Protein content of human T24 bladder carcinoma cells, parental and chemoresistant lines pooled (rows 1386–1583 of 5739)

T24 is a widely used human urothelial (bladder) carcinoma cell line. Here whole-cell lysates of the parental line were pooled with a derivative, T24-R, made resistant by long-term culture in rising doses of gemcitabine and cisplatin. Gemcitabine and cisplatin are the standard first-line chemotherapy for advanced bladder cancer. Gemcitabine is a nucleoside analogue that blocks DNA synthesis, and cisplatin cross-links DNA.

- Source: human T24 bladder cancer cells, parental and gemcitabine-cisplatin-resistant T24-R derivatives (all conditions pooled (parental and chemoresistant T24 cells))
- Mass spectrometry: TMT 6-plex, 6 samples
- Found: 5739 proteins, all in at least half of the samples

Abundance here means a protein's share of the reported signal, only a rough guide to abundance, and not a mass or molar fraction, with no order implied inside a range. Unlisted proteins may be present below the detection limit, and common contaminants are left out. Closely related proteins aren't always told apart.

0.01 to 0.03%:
gene_or_accession,description
A0A140VJT0,Serine/threonine-protein phosphatase 2A 55 kDa regulatory subunit B
A0A140VKC8,GDP-L-fucose synthase
A0A1U9XBE0,Mediator of DNA damage checkpoint protein 1
A0A384NL74,Epididymis secretory sperm binding protein
A8K330,"cDNA FLJ77055, highly similar to Homo sapiens WD repeat domain 75 (WDR75), mRNA"
A8K3S3,Kinesin-like protein
A8K5U9,"cDNA FLJ75056, highly similar to Homo sapiens phosphatidylinositol binding clathrin assembly protein (PICALM), mRNA"
A8K6Q9,"cDNA FLJ75882, highly similar to Homo sapiens spastic paraplegia 20, spartin (Troyer syndrome) (SPG20), mRNA"
A8KA74,cDNA FLJ76065
ADNP,Activity-dependent neuroprotector homeobox protein
AFDN,Afadin
AGL,Glycogen debranching enzyme
AIMP2,Aminoacyl tRNA synthase complex-interacting multifunctional protein 2
ALYREF,THO complex subunit 4
ARFGAP2,ADP-ribosylation factor GTPase-activating protein 2
ARFGEF2,Brefeldin A-inhibited guanine nucleotide-exchange protein 2
ARID1A,AT-rich interactive domain-containing protein 1A
ATAD3A,ATPase family AAA domain-containing protein 3A
B2R791,U4/U6 small nuclear ribonucleoprotein Prp3
B2R7E8,"cDNA, FLJ93412, highly similar to Homo sapiens replication protein A2, 32kDa (RPA2), mRNA"
B2R7G4,"cDNA, FLJ93435, highly similar to Homo sapiens general transcription factor IIH, polypeptide 1 (62kD subunit) (GTF2H1), mRNA"
B2R7V4,"cDNA, FLJ93619, highly similar to Homo sapiens PRP4 pre-mRNA processing factor 4 homolog (yeast) (PRPF4), mRNA"
B2RAJ6,Non-specific serine/threonine protein kinase
B2RAK1,"cDNA, FLJ94965, highly similar to Homo sapiens leucyl/cystinyl aminopeptidase (LNPEP), mRNA"
B3KQ21,"cDNA FLJ32640 fis, clone SYNOV2001033, highly similar to U3 small nucleolar RNA-associated protein 6 homolog"
B4DMI9,"cDNA FLJ55894, highly similar to Discs large homolog 7"
B4DRS6,Sidoreflexin
B4DVT8,"cDNA FLJ60173, highly similar to Zinc-finger protein ZPR1"
B4E2X3,eEF1A lysine and N-terminal methyltransferase
B4E324,"cDNA FLJ60397, highly similar to Lysosomal protective protein"
B7Z6G2,"cDNA FLJ56152, highly similar to Rho guanine nucleotide exchange factor 7"
BOD1L1,Biorientation of chromosomes in cell division protein 1-like 1
BYSL,Bystin
C7orf24,Gamma-glutamylcyclotransferase
CAVIN3,Caveolae-associated protein 3
CCDC93,Coiled-coil domain-containing protein 93
CHAMP1,Chromosome alignment-maintaining phosphoprotein 1
COPS5,"COP9 constitutive photomorphogenic homolog subunit 5 (Arabidopsis), isoform CRA_a"
CRK,V-crk sarcoma virus CT10 oncogene-like protein isoform 1
CTCF,Transcriptional repressor CTCF
DBR1,Lariat debranching enzyme
DCTN4,Dynactin 4 isoform 1
DHRS7,Dehydrogenase/reductase SDR family member 7
DHX16,Pre-mRNA-splicing factor ATP-dependent RNA helicase DHX16
DIP2B,Disco-interacting protein 2 homolog B
DKFZp686E2459,RNA-binding protein 10
DNAAF5,Dynein axonemal assembly factor 5
DPP9,Dipeptidyl peptidase 9
DRG2,Developmentally-regulated GTP-binding protein 2
DTX3L,E3 ubiquitin-protein ligase DTX3L
EIF2B5,Translation initiation factor eIF2B subunit epsilon
EIF4E,Eukaryotic translation initiation factor 4E
EMC2,ER membrane protein complex subunit 2
EMG1,Ribosomal RNA small subunit methyltransferase NEP1
ERH,Enhancer of rudimentary homolog
ERLIN2,Erlin-2
ETFA,Electron transfer flavoprotein subunit alpha
EXOC5,Exocyst complex component 5
EXOSC8,Exosome complex component RRP43
FAF2,FAS-associated factor 2
FAM98B,Protein FAM98B
FKBP3,Peptidyl-prolyl cis-trans isomerase FKBP3
FTO,Alpha-ketoglutarate-dependent dioxygenase FTO
GALE,UDP-glucose 4-epimerase
GBA,Glucosylceramidase
GCC2,GRIP and coiled-coil domain-containing protein 2
GCLM,Glutamate--cysteine ligase regulatory subunit
GORASP2,Golgi reassembly-stacking protein 2
GPKOW,G-patch domain and KOW motifs-containing protein
GRWD1,Glutamate-rich WD repeat-containing protein 1
H1-0,Histone H1.0
H3C1,Histone H3.1
HACD3,Very-long-chain (3R)-3-hydroxyacyl-CoA dehydratase 3
hCG_18987,Epididymis secretory sperm binding protein
hCG_27698,RNA helicase
HEATR3,HEAT repeat-containing protein 3
HEL-S-30,Pyruvate kinase
HEL-S-304,6-phosphogluconolactonase
HMGA1,"High mobility group AT-hook 1, isoform CRA_b"
HMOX2,Heme oxygenase
HNRNPA1,Heterogeneous nuclear ribonucleoprotein A1
HNRNPK,Heterogeneous nuclear ribonucleoprotein K
HSPBP1,Hsp70-binding protein 1
IDH3B,"Isocitrate dehydrogenase [NAD] subunit beta, mitochondrial"
IL18,Interleukin-18
INTS1,Integrator complex subunit 1
INTS3,Integrator complex subunit 3
KCNAB2,Voltage-gated potassium channel subunit beta-2
KIFBP,KIF-binding protein
KPNA1,Importin subunit alpha
LACTB2,Endoribonuclease LACTB2
LAMB3,Laminin subunit beta-3
LGALS3BP,Galectin-3-binding protein
LTN1,E3 ubiquitin-protein ligase listerin
MAD2L1,Mitotic spindle assembly checkpoint protein MAD2A
MCTS1,Malignant T-cell-amplified sequence 1
MESD,LRP chaperone MESD
METAP1,Methionine aminopeptidase 1
MGME1,Mitochondrial genome maintenance exonuclease 1
MRPS27,"Mitochondrial ribosomal protein S27, isoform CRA_a"
MRPS9,Small ribosomal subunit protein uS9m
MUT,"Methylmalonyl-CoA mutase, mitochondrial"
MYO1C,Unconventional myosin-Ic
NAA10,N-alpha-acetyltransferase 10
NDUFS3,"NADH dehydrogenase [ubiquinone] iron-sulfur protein 3, mitochondrial"
NEK9,Serine/threonine-protein kinase Nek9
NHLRC2,NHL repeat-containing protein 2
NIPBL,Nipped-B protein
NSD2,Histone-lysine N-methyltransferase NSD2
NUP210,Nuclear pore membrane glycoprotein 210
PAF1,RNA polymerase II-associated factor 1 homolog
PAPOLA,Poly(A) polymerase
PBDC1,Protein PBDC1
PBRM1,Protein polybromo-1
PCID2,PCI domain-containing protein 2
PCK2,Phosphoenolpyruvate carboxykinase (GTP)
PDE12,"2',5'-phosphodiesterase 12"
PDXK,Pyridoxal kinase
PEA15,Astrocytic phosphoprotein PEA-15
PFDN2,Prefoldin subunit 2
PGAM5,"Serine/threonine-protein phosphatase PGAM5, mitochondrial"
PGM3,Phosphoacetylglucosamine mutase
PIK3C3,Phosphatidylinositol 3-kinase catalytic subunit type 3
PLEKHA5,Pleckstrin homology domain-containing family A member 5
PLRG1,Pleiotropic regulator 1
PML,Protein PML
PMVK,Phosphomevalonate kinase
POGZ,Pogo transposable element with ZNF domain
POTEJ,POTE ankyrin domain family member J
PRPSAP1,"Phosphoribosyl pyrophosphate synthetase-associated protein 1, isoform CRA_a"
PSMB6,Proteasome subunit beta
PSMD14,26S proteasome non-ATPase regulatory subunit 14
PTGR1,Prostaglandin reductase 1
PTK7,Inactive tyrosine-protein kinase 7
PUS1,Pseudouridylate synthase 1 homolog
Q53GL5,Isocitrate dehydrogenase (NADP(+))
Q53HL9,Sorting nexin-1
Q8NB01,"cDNA FLJ34453 fis, clone HLUNG2002429, highly similar to Homo sapiens cartilage-associated protein"
QNG1,Queuosine 5'-phosphate N-glycosylase/hydrolase
RAB1B,Ras-related protein Rab-1B
RAB21,Ras-related protein Rab-21
RAB35,Ras-related protein Rab-35
RAC1,"Ras-related C3 botulinum toxin substrate 1 (Rho family, small GTP binding protein Rac1)"
RBM19,Probable RNA-binding protein 19
RBM22,Pre-mRNA-splicing factor RBM22
REXO2,"Oligoribonuclease, mitochondrial"
RNF40,E3 ubiquitin protein ligase
RPRD1B,Regulation of nuclear pre-mRNA domain-containing protein 1B
RPS15,40S ribosomal protein S15
RPS6KA3,Non-specific serine/threonine protein kinase
RPS6KA4,Ribosomal protein S6 kinase alpha-4
SAMHD1,Deoxynucleoside triphosphate triphosphohydrolase SAMHD1
SAP18,Histone deacetylase complex subunit SAP18
SAR1A,Small COPII coat GTPase SAR1A
SBDS,Ribosome maturation protein SBDS
SDCBP,"Syndecan binding protein (Syntenin), isoform CRA_a"
SEC63,SEC63-like (S. cerevisiae)
SEPHS1,"Selenide, water dikinase 1"
SERPINB5,Serpin B5
SGPL1,Sphingosine-1-phosphate lyase 1
SH3KBP1,SH3 domain-containing kinase-binding protein 1
SLC12A4,Solute carrier family 12 member 4
SMTN,Smoothelin
SNRPE,Small nuclear ribonucleoprotein E
SON,Protein SON
STAM,Signal transducing adapter molecule 1
STRN,Striatin
STXBP1,Syntaxin-binding protein 1
SUPV3L1,"ATP-dependent RNA helicase SUPV3L1, mitochondrial"
TBCE,Tubulin-specific chaperone E
TBK1,Serine/threonine-protein kinase TBK1
TEX10,Testis-expressed protein 10
TFG,Protein TFG
THOC3,THO complex subunit 3
THUMPD1,THUMP domain-containing protein 1
TMEM214,TMEM214 protein
TMF1,TATA element modulatory factor
TRIP11,Thyroid receptor-interacting protein 11
TRIP6,Thyroid receptor-interacting protein 6
TRMT5,tRNA (guanine(37)-N(1))-methyltransferase
TSN,Translin
TUBB6,Tubulin beta-6 chain
TWF2,Twinfilin-2
U2AF1,Splicing factor U2AF 35 kDa subunit
UAP1L1,UDP-N-acetylhexosamine pyrophosphorylase-like protein 1
UBA3,NEDD8-activating enzyme E1 catalytic subunit
UBE2M,NEDD8-conjugating enzyme Ubc12
UBE2Z,Ubiquitin-conjugating enzyme E2 Z
UFD1,Ubiquitin recognition factor in ER-associated degradation protein 1
UTP25,U3 small nucleolar RNA-associated protein 25 homolog
UTP4,U3 small nucleolar RNA-associated protein 4 homolog
VAPB,VAMP (Vesicle-associated membrane protein)-associated protein B and C
VPS13C,Intermembrane lipid transfer protein VPS13C
VPS35L,VPS35 endosomal protein-sorting factor-like
WDR12,Ribosome biogenesis protein WDR12
WDR43,WD repeat-containing protein 43
WDR57,U5 small nuclear ribonucleoprotein 40 kDa protein
WDR82,WD repeat-containing protein 82